# Glomulin, FKBP associated protein (GLMN), Bos taurus

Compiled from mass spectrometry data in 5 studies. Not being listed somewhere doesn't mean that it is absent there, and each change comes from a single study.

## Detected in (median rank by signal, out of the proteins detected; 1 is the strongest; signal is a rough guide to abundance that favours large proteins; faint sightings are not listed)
- embryo  rank 850 of 1700 (1 study)
- 8-12 cell embryo  rank 1000 of 1600 (1 study)
- arcuate nucleus  rank 2200 of 4300 (1 study)
- submandibular gland  rank 2000 of 3100 (1 study)
- myoblasts  rank 3100 of 4800 (1 study)